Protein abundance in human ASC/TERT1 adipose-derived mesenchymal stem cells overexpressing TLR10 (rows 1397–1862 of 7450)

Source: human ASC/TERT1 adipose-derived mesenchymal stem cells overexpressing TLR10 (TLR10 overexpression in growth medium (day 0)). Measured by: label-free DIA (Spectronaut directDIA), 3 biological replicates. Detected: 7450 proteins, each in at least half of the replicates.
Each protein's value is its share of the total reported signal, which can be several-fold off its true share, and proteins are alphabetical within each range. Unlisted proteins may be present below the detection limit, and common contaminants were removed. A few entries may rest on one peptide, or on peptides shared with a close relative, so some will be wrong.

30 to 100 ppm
Gene	Name
AAMDC	Mth938 domain-containing protein
ABCD3	ATP-binding cassette sub-family D member 3
ABHD12	Lysophosphatidylserine lipase ABHD12
ABHD14B	Putative protein-lysine deacylase ABHD14B
ABI1	Abl interactor 1
ABRACL	Costars family protein ABRACL
ACAA1	3-ketoacyl-CoA thiolase, peroxisomal
ACIN1	Apoptotic chromatin condensation inducer in the nucleus
ACOT13	Acyl-coenzyme A thioesterase 13
ACSL4	Long-chain-fatty-acid--CoA ligase 4
ACTA1	Actin, alpha skeletal muscle
ACTL6A	Actin-like protein 6A
ACY1	Aminoacylase-1
ADD3	Gamma-adducin
ADGRL3	Adhesion G protein-coupled receptor L3
ADPGK	ADP-dependent glucokinase
AFG3L2	Mitochondrial inner membrane m-AAA protease component AFG3L2
AGO2	Protein argonaute-2
AGPS	Alkyldihydroxyacetonephosphate synthase, peroxisomal
AIP	AH receptor-interacting protein
AKR1C1	Aldo-keto reductase family 1 member C1
AKR7A2	Aflatoxin B1 aldehyde reductase member 2
ANKFY1	Rabankyrin-5
AP1G1	AP-1 complex subunit gamma-1
ARF5	ADP-ribosylation factor 5
ARFGAP1	ADP-ribosylation factor GTPase-activating protein 1
ARFGAP2	ADP-ribosylation factor GTPase-activating protein 2
ARHGAP17	Rho GTPase-activating protein 17
ARHGDIB	Rho GDP-dissociation inhibitor 2
ARHGEF1	Rho guanine nucleotide exchange factor 1
ARHGEF17	Rho guanine nucleotide exchange factor 17
ARL1	ADP-ribosylation factor-like protein 1
ASL	Argininosuccinate lyase
ATP10B	Phospholipid-transporting ATPase VB
ATP2B1	Plasma membrane calcium-transporting ATPase 1
ATP6V1C1	V-type proton ATPase subunit C 1
ATP6V1E1	V-type proton ATPase subunit E 1
ATP6V1G1	V-type proton ATPase subunit G 1
ATXN10	Ataxin-10
ATXN2L	Ataxin-2-like protein
ATXN7L3B	Ataxin-7-like protein 3B
AURKAIP1	Small ribosomal subunit protein mS38
B4GALT1	Beta-1,4-galactosyltransferase 1
BAALC	Brain and acute leukemia cytoplasmic protein
BACC1	BPTF-associated chromatin complex component 1
BAG3	BAG family molecular chaperone regulator 3
BANF1	Barrier-to-autointegration factor
BAX	Apoptosis regulator BAX
BCKDHA	2-oxoisovalerate dehydrogenase subunit alpha, mitochondrial
BCKDHB	2-oxoisovalerate dehydrogenase subunit beta, mitochondrial
BOLA2	BolA-like protein 2
BPNT2	Golgi-resident adenosine 3',5'-bisphosphate 3'-phosphatase
BRIX1	Ribosome biogenesis protein BRX1 homolog
C11orf68	UPF0696 protein C11orf68
C13orf46	Uncharacterized protein C13orf46
CACNA2D1	Voltage-dependent calcium channel subunit alpha-2/delta-1
CARM1	Histone-arginine methyltransferase CARM1
CBR3	Carbonyl reductase [NADPH] 3
CBX5	Chromobox protein homolog 5
CCS	Copper chaperone for superoxide dismutase
CDC42BPA	Serine/threonine-protein kinase MRCK alpha
CDC42BPB	Serine/threonine-protein kinase MRCK beta
CDC5L	Cell division cycle 5-like protein
CFDP1	Craniofacial development protein 1
CHD4	Chromodomain-helicase-DNA-binding protein 4
CHMP1A	Charged multivesicular body protein 1a
CHMP2A	Charged multivesicular body protein 2a
CHP1	Calcineurin B homologous protein 1
CHST2	Carbohydrate sulfotransferase 2
CKAP5	Cytoskeleton-associated protein 5
CMAS	N-acylneuraminate cytidylyltransferase
CNOT1	CCR4-NOT transcription complex subunit 1
CNPY2	Protein canopy homolog 2
COL11A2	Collagen alpha-2(XI) chain
COL12A1	Collagen alpha-1(XII) chain
COPS3	COP9 signalosome complex subunit 3
CPM	Carboxypeptidase M
CRABP2	Cellular retinoic acid-binding protein 2
CSDE1	Cold shock domain-containing protein E1
CSNK2B	Casein kinase II subunit beta
CTBP1	C-terminal-binding protein 1
CTNNB1	Catenin beta-1
CUL5	Cullin-5
CYB5A	Cytochrome b5
CYP27A1	Sterol 26-hydroxylase, mitochondrial
CYP51A1	Lanosterol 14-alpha demethylase
DCN	Decorin
DCXR	L-xylulose reductase
DDR2	Discoidin domain-containing receptor 2
DDX21	Nucleolar RNA helicase 2
DDX23	Probable ATP-dependent RNA helicase DDX23
DDX46	Probable ATP-dependent RNA helicase DDX46
DENR	Density-regulated protein
DERL1	Derlin-1
DHCR24	Delta(24)-sterol reductase
DLD	Dihydrolipoyl dehydrogenase, mitochondrial
DNAJB4	DnaJ homolog subfamily B member 4
DNAJC10	DnaJ homolog subfamily C member 10
DNPEP	Aspartyl aminopeptidase
DR1	Protein Dr1
DRG2	Developmentally-regulated GTP-binding protein 2
DUSP3	Dual specificity protein phosphatase 3
DYNLL1	Dynein light chain 1, cytoplasmic
DYNLT3	Dynein light chain Tctex-type 3
ECHDC1	Ethylmalonyl-CoA decarboxylase
ECPAS	Proteasome adapter and scaffold protein ECM29
EDC4	Enhancer of mRNA-decapping protein 4
EFHD1	EF-hand domain-containing protein D1
EHD1	EH domain-containing protein 1
EI24	Etoposide-induced protein 2.4 homolog
EIF2A	Eukaryotic translation initiation factor 2A
EIF4B	Eukaryotic translation initiation factor 4B
EMC1	ER membrane protein complex subunit 1
ENDOD1	Endonuclease domain-containing 1 protein
ENY2	Transcription and mRNA export factor ENY2
EPS15	Epidermal growth factor receptor substrate 15
EPS15L1	Epidermal growth factor receptor substrate 15-like 1
EPS8	Epidermal growth factor receptor kinase substrate 8
ERCC5	DNA excision repair protein ERCC-5
ESYT1	Extended synaptotagmin-1
EXOC3	Exocyst complex component 3
EXOC7	Exocyst complex component 7
FABP3	Fatty acid-binding protein, heart
FADS1	Acyl-CoA (8-3)-desaturase
FAF2	FAS-associated factor 2
FAHD2A	Oxaloacetate tautomerase FAHD2A, mitochondrial
FAM114A2	Protein FAM114A2
FAM98B	Protein FAM98B
FBLN1	Fibulin-1
FHL1	Four and a half LIM domains protein 1
FLOT1	Flotillin-1
FNDC3A	Fibronectin type-III domain-containing protein 3A
GABARAPL1	Gamma-aminobutyric acid receptor-associated protein-like 1
GALNT1	Polypeptide N-acetylgalactosaminyltransferase 1
GAPVD1	GTPase-activating protein and VPS9 domain-containing protein 1
GARIN5B	Golgi-associated RAB2 interactor protein 5B
GBP1	Guanylate-binding protein 1
GFPT2	Glutamine--fructose-6-phosphate aminotransferase [isomerizing] 2
GLT8D1	Glycosyltransferase 8 domain-containing protein 1
GNAQ	Guanine nucleotide-binding protein G(q) subunit alpha
GNAS	Guanine nucleotide-binding protein G(s) subunit alpha isoforms short
GOLGB1	Golgin subfamily B member 1
GOLPH3	Golgi phosphoprotein 3
GOT1	Aspartate aminotransferase, cytoplasmic
GPAA1	GPI-anchor transamidase component GPAA1
GPHN	Gephyrin
GRK1	Rhodopsin kinase GRK1
GSDME	Gasdermin-E
GSK3B	Glycogen synthase kinase-3 beta
GTF2I	General transcription factor II-I
HARS2	Histidine--tRNA ligase, mitochondrial
HCFC1	Host cell factor 1
HLA-C	HLA class I histocompatibility antigen, C alpha chain
HMOX1	Heme oxygenase 1
HRH4	Histamine H4 receptor
HSPB6	Heat shock protein beta-6
IAH1	Isoamyl acetate-hydrolyzing esterase 1 homolog
ICAM1	Intercellular adhesion molecule 1
IDH3B	Isocitrate dehydrogenase [NAD] subunit beta, mitochondrial
IDH3G	Isocitrate dehydrogenase [NAD] subunit gamma, mitochondrial
IFI35	Interferon-induced 35 kDa protein
IFIT1	Antiviral innate immune response effector IFIT1
IFIT3	Interferon-induced protein with tetratricopeptide repeats 3
IL21	Interleukin-21
IPO4	Importin-4
IPO9	Importin-9
IQCA1	Dynein regulatory complex protein 11
IST1	IST1 homolog
KDELR3	ER lumen protein-retaining receptor 3
KIF2A	Kinesin-like protein KIF2A
KPNA3	Importin subunit alpha-4
LACTB	Serine beta-lactamase-like protein LACTB, mitochondrial
LAMB1	Laminin subunit beta-1
LARP1	La-related protein 1
LGALS3BP	Galectin-3-binding protein
LPP	Lipoma-preferred partner
LPXN	Leupaxin
LRRFIP1	Leucine-rich repeat flightless-interacting protein 1
LRRFIP2	Leucine-rich repeat flightless-interacting protein 2
LSM2	U6 snRNA-associated Sm-like protein LSm2
LSM6	U6 snRNA-associated Sm-like protein LSm6
LSM7	U6 snRNA-associated Sm-like protein LSm7
LUZP1	Leucine zipper protein 1
LYPLAL1	Lysophospholipase-like protein 1
M6PR	Cation-dependent mannose-6-phosphate receptor
MACF1	Microtubule-actin cross-linking factor 1, isoforms 1/2/3/4/5
MACROD1	ADP-ribose glycohydrolase MACROD1
MAP1LC3B2/MAP1LC3B	Microtubule-associated protein 1 light chain 3 beta 2
MAP1S	Microtubule-associated protein 1S
MAP4K4	Mitogen-activated protein kinase kinase kinase kinase 4
MAP7D1	MAP7 domain-containing protein 1
MARVELD1	MARVEL domain-containing protein 1
MBOAT7	Membrane-bound acylglycerophosphatidylinositol O-acyltransferase MBOAT7
MCM2	DNA replication licensing factor MCM2
MCM4	DNA replication licensing factor MCM4
MCM5	DNA replication licensing factor MCM5
MCM6	DNA replication licensing factor MCM6
MCRIP1	Mapk-regulated corepressor-interacting protein 1
MDP1	Magnesium-dependent phosphatase 1
ME2	NAD-dependent malic enzyme, mitochondrial
MEGF9	Multiple epidermal growth factor-like domains protein 9
MGAT1	Alpha-1,3-mannosyl-glycoprotein 2-beta-N-acetylglucosaminyltransferase
MLLT1	Protein ENL
MMUT	Methylmalonyl-CoA mutase, mitochondrial
MRPL18	Large ribosomal subunit protein uL18m
MRPL39	Large ribosomal subunit protein mL39
MRPL45	Large ribosomal subunit protein mL45
MRPL49	Large ribosomal subunit protein mL49
MRPS23	Small ribosomal subunit protein mS23
MRPS27	Small ribosomal subunit protein mS27
MRPS28	Small ribosomal subunit protein bS1m
MRPS7	Small ribosomal subunit protein uS7m
MRTO4	mRNA turnover protein 4 homolog
MT-ATP8	ATP synthase F(0) complex subunit 8
MVD	Diphosphomevalonate decarboxylase
MXRA7	Matrix-remodeling-associated protein 7
MYBBP1A	Myb-binding protein 1A
MYG1	MYG1 exonuclease
NAA50	N-alpha-acetyltransferase 50
NAE1	NEDD8-activating enzyme E1 regulatory subunit
NAGA	Alpha-N-acetylgalactosaminidase
NAT10	RNA cytidine acetyltransferase
NCEH1	Neutral cholesterol ester hydrolase 1
NCLN	BOS complex subunit NCLN
NCSTN	Nicastrin
NDUFA10	NADH dehydrogenase [ubiquinone] 1 alpha subcomplex subunit 10, mitochondrial
NDUFA2	NADH dehydrogenase [ubiquinone] 1 alpha subcomplex subunit 2
NDUFA3	NADH dehydrogenase [ubiquinone] 1 alpha subcomplex subunit 3
NDUFAB1	Acyl carrier protein, mitochondrial
NDUFB9	NADH dehydrogenase [ubiquinone] 1 beta subcomplex subunit 9
NDUFS3	NADH dehydrogenase [ubiquinone] iron-sulfur protein 3, mitochondrial
NDUFS6	NADH dehydrogenase [ubiquinone] iron-sulfur protein 6, mitochondrial
NECAP2	Adaptin ear-binding coat-associated protein 2
NEK9	Serine/threonine-protein kinase Nek9
NFIX	Nuclear factor 1 X-type
NFKB2	Nuclear factor NF-kappa-B p100 subunit
NIF3L1	NIF3-like protein 1
NIT1	Deaminated glutathione amidase
NIT2	Omega-amidase NIT2
NOLC1	Nucleolar and coiled-body phosphoprotein 1
NOP10	H/ACA ribonucleoprotein complex subunit 3
NOTCH2	Neurogenic locus notch homolog protein 2
NPTN	Neuroplastin
NUCB2	Nucleobindin-2
NUDCD2	NudC domain-containing protein 2
NUMB	Protein numb homolog
NUP205	Nuclear pore complex protein Nup205
NUP214	Nuclear pore complex protein Nup214
NUP54	Nucleoporin p54
NUP88	Nuclear pore complex protein Nup88
NXN	Nucleoredoxin
OCC1	Overexpressed in colon carcinoma 1 protein
OCIAD1	OCIA domain-containing protein 1
OPA1	Dynamin-like GTPase OPA1, mitochondrial
OSBP	Oxysterol-binding protein 1
PACS1	Phosphofurin acidic cluster sorting protein 1
PAFAH1B3	Platelet-activating factor acetylhydrolase IB subunit alpha1
PAIP1	Polyadenylate-binding protein-interacting protein 1
PARP4	Protein mono-ADP-ribosyltransferase PARP4
PC	Pyruvate carboxylase, mitochondrial
PCCA	Propionyl-CoA carboxylase alpha chain, mitochondrial
PCOLCE	Procollagen C-endopeptidase enhancer 1
PCYT2	Ethanolamine-phosphate cytidylyltransferase
PDCD10	Programmed cell death protein 10
PDCD4	Programmed cell death protein 4
PDE12	2',5'-phosphodiesterase 12
PDP1	[Pyruvate dehydrogenase [acetyl-transferring]]-phosphatase 1, mitochondrial
PFDN4	Prefoldin subunit 4
PHF5A	PHD finger-like domain-containing protein 5A
PHLDB1	Pleckstrin homology-like domain family B member 1
PICALM	Phosphatidylinositol-binding clathrin assembly protein
PIGK	GPI-anchor transamidase
PIP4K2A	Phosphatidylinositol 5-phosphate 4-kinase type-2 alpha
PIR	Pirin
PITRM1	Presequence protease, mitochondrial
PLCH1	1-phosphatidylinositol 4,5-bisphosphate phosphodiesterase eta-1
PLD3	5'-3' exonuclease PLD3
PMPCA	Mitochondrial-processing peptidase subunit alpha
PMVK	Phosphomevalonate kinase
PNN	Pinin
PNPT1	Polyribonucleotide nucleotidyltransferase 1, mitochondrial
POLDIP2	Polymerase delta-interacting protein 2
POLR2B	DNA-directed RNA polymerase II subunit RPB2
POTEKP	Putative beta-actin-like protein 3
PPIC	Peptidyl-prolyl cis-trans isomerase C
PPID	Peptidyl-prolyl cis-trans isomerase D
PPIH	Peptidyl-prolyl cis-trans isomerase H
PPP1R14B	Protein phosphatase 1 regulatory subunit 14B
PPP1R18	Phostensin
PPP2R5D	Serine/threonine-protein phosphatase 2A 56 kDa regulatory subunit delta isoform
PRCP	Lysosomal Pro-X carboxypeptidase
PRKACB	cAMP-dependent protein kinase catalytic subunit beta
PRKRA	Interferon-inducible double-stranded RNA-dependent protein kinase activator A
PRPF31	U4/U6 small nuclear ribonucleoprotein Prp31
PRPF4	U4/U6 small nuclear ribonucleoprotein Prp4
PRPF40A	Pre-mRNA-processing factor 40 homolog A
PRRC2A	Protein PRRC2A
PSAT1	Phosphoserine aminotransferase
PSMG1	Proteasome assembly chaperone 1
PSPH	Phosphoserine phosphatase
PTK2	Focal adhesion kinase 1
PTPA	Serine/threonine-protein phosphatase 2A activator
PTPN11	Tyrosine-protein phosphatase non-receptor type 11
PTPN23	Tyrosine-protein phosphatase non-receptor type 23
PTRH2	Peptidyl-tRNA hydrolase 2, mitochondrial
PTRHD1	Putative peptidyl-tRNA hydrolase PTRHD1
PURB	Transcriptional regulator protein Pur-beta
PXN	Paxillin
Q6ZTK2	Putative uncharacterized protein LOC400499
QARS1	Glutamine--tRNA ligase
RAB13	Ras-related protein Rab-13
RAB21	Ras-related protein Rab-21
RAB23	Ras-related protein Rab-23
RAB32	Ras-related protein Rab-32
RAB34	Ras-related protein Rab-34
RAB3GAP2	Rab3 GTPase-activating protein non-catalytic subunit
RAB5A	Ras-related protein Rab-5A
RABAC1	Prenylated Rab acceptor protein 1
RABGGTA	Geranylgeranyl transferase type-2 subunit alpha
RABL3	Rab-like protein 3
RAD50	DNA repair protein RAD50
RAE1	mRNA export factor RAE1
RALB	Ras-related protein Ral-B
RANBP3	Ran-binding protein 3
RASA1	Ras GTPase-activating protein 1
RBBP7	Histone-binding protein RBBP7
RBM12	RNA-binding protein 12
RBM14	RNA-binding protein 14
RBM8A	RNA-binding protein 8A
RCC1	Regulator of chromosome condensation
RDH11	Retinol dehydrogenase 11
RECK	Reversion-inducing cysteine-rich protein with Kazal motifs
REEP5	Receptor expression-enhancing protein 5
RER1	Protein RER1
RHOA	Transforming protein RhoA
RIC8A	Chaperone Ric-8A
RIN1	Ras and Rab interactor 1
RPL36AL	Ribosomal protein eL42-like
RPS29	Small ribosomal subunit protein uS14
RRAGA	Ras-related GTP-binding protein A
RRAS	Ras-related protein R-Ras
RTL8C	Retrotransposon Gag-like protein 8C
RUFY1	RUN and FYVE domain-containing protein 1
RWDD1	RWD domain-containing protein 1
SAE1	SUMO-activating enzyme subunit 1
SAMHD1	Deoxynucleoside triphosphate triphosphohydrolase SAMHD1
SAMM50	Sorting and assembly machinery component 50 homolog
SART3	Spliceosome associated factor 3, U4/U6 recycling protein
SCAMP2	Secretory carrier-associated membrane protein 2
SCAMP4	Secretory carrier-associated membrane protein 4
SCFD1	Sec1 family domain-containing protein 1
SDHA	Succinate dehydrogenase [ubiquinone] flavoprotein subunit, mitochondrial
SDHB	Succinate dehydrogenase [ubiquinone] iron-sulfur subunit, mitochondrial
SEC14L2	SEC14-like protein 2
SEC16A	Protein transport protein Sec16A
SEC24A	Protein transport protein Sec24A
SEC61A1	Protein transport protein Sec61 subunit alpha isoform 1
SERPINB1	Leukocyte elastase inhibitor
SF1	Splicing factor 1
SF3A1	Splicing factor 3A subunit 1
SF3A2	Splicing factor 3A subunit 2
SGSH	N-sulphoglucosamine sulphohydrolase
SH3GLB1	Endophilin-B1
SH3KBP1	SH3 domain-containing kinase-binding protein 1
SLC12A4	Solute carrier family 12 member 4
SLC35A4	SLC35A4 upstream open reading frame protein
SLC38A7	Sodium-coupled neutral amino acid transporter 7
SLC39A14	Metal cation symporter ZIP14
SLC3A2	Amino acid transporter heavy chain SLC3A2
SLC44A1	Choline transporter-like protein 1
SLC7A5	Large neutral amino acids transporter small subunit 1
SLIRP	SRA stem-loop-interacting RNA-binding protein, mitochondrial
SLK	STE20-like serine/threonine-protein kinase
SMAD3	Mothers against decapentaplegic homolog 3
SMN1	Survival motor neuron protein
SNAP23	Synaptosomal-associated protein 23
SNAP29	Synaptosomal-associated protein 29
SNRNP40	U5 small nuclear ribonucleoprotein 40 kDa protein
SNRNP70	U1 small nuclear ribonucleoprotein 70 kDa
SNRPF	Small nuclear ribonucleoprotein F
SNX9	Sorting nexin-9
SON	Protein SON
SPPL2A	Signal peptide peptidase-like 2A
SPTLC1	Serine palmitoyltransferase 1
SQOR	Sulfide:quinone oxidoreductase, mitochondrial
SQSTM1	Sequestosome-1
SRBD1	S1 RNA-binding domain-containing protein 1
SRP68	Signal recognition particle subunit SRP68
SRSF5	Serine/arginine-rich splicing factor 5
SSH2	Protein phosphatase Slingshot homolog 2
SSRP1	FACT complex subunit SSRP1
STAT3	Signal transducer and activator of transcription 3
STEAP3	Metalloreductase STEAP3
STK24	Serine/threonine-protein kinase 24
STRAP	Serine-threonine kinase receptor-associated protein
STT3B	Dolichyl-diphosphooligosaccharide--protein glycosyltransferase subunit STT3B
STX5	Syntaxin-5
STXBP3	Syntaxin-binding protein 3
SUCLA2	Succinate--CoA ligase [ADP-forming] subunit beta, mitochondrial
SUGT1	Protein SGT1 homolog
SUMF2	Inactive C-alpha-formylglycine-generating enzyme 2
SUN2	SUN domain-containing protein 2
TAPBP	Tapasin
TECR	Very-long-chain enoyl-CoA reductase
TGOLN2	Trans-Golgi network integral membrane protein 2
THOP1	Thimet oligopeptidase
TIAL1	Nucleolysin TIAR
TIMM13	Mitochondrial import inner membrane translocase subunit Tim13
TIMM44	Mitochondrial import inner membrane translocase subunit TIM44
TIMP1	Metalloproteinase inhibitor 1
TIPRL	TIP41-like protein
TM9SF4	Transmembrane 9 superfamily member 4
TMA7	Translation machinery-associated protein 7
TMED1	Transmembrane emp24 domain-containing protein 1
TMED7	Transmembrane emp24 domain-containing protein 7
TMEM123	Porimin
TMEM214	Transmembrane protein 214
TMEM230	Transmembrane protein 230
TMEM260	Protein O-mannosyl-transferase TMEM260
TMT1A	Thiol S-methyltransferase TMT1A
TOM1L2	TOM1-like protein 2
TOMM40	Mitochondrial import receptor subunit TOM40 homolog
TOR1AIP1	Torsin-1A-interacting protein 1
TPBG	Trophoblast glycoprotein
TPMT	Thiopurine S-methyltransferase
TRAPPC3	Trafficking protein particle complex subunit 3
TRIM25	E3 ubiquitin/ISG15 ligase TRIM25
TRIOBP	TRIO and F-actin-binding protein
TRIP10	Cdc42-interacting protein 4
TRMT112	Multifunctional methyltransferase subunit TRM112-like protein
TSG101	Tumor susceptibility gene 101 protein
TSNAX	Translin-associated protein X
TSPAN31	Tetraspanin-31
TST	Thiosulfate sulfurtransferase
TTLL12	Tubulin--tyrosine ligase-like protein 12
TUBA4A	Tubulin alpha-4A chain
TUBB4A	Tubulin beta-4A chain
TUBG1	Tubulin gamma-1 chain
TWF1	Twinfilin-1
TXLNA	Alpha-taxilin
TXNL1	Thioredoxin-like protein 1
UAP1L1	UDP-N-acetylhexosamine pyrophosphorylase-like protein 1
UBE2E3	Ubiquitin-conjugating enzyme E2 E3
UBE2Z	Ubiquitin-conjugating enzyme E2 Z
UBXN1	UBX domain-containing protein 1
USP7	Ubiquitin carboxyl-terminal hydrolase 7
USP9X	Ubiquitin carboxyl-terminal hydrolase 9X
VAC14	Protein VAC14 homolog
VAMP3	Vesicle-associated membrane protein 3
VAPB	Vesicle-associated membrane protein-associated protein B/C
VASN	Vasorin
VPS25	Vacuolar protein-sorting-associated protein 25
VPS29	Vacuolar protein sorting-associated protein 29
VPS37A	Vacuolar protein sorting-associated protein 37A
VPS4A	Vacuolar protein sorting-associated protein 4A
VPS4B	Vacuolar protein sorting-associated protein 4B
WASH2P	WAS protein family homolog 2
WASHC4	WASH complex subunit 4
WASL	Actin nucleation-promoting factor WASL
WBP2	WW domain-binding protein 2
WDR77	Methylosome protein WDR77
XPO7	Exportin-7
XRN2	5'-3' exoribonuclease 2
YIPF4	Protein YIPF4
YTHDF1	YTH domain-containing family protein 1
ZC3HAV1	Zinc finger CCCH-type antiviral protein 1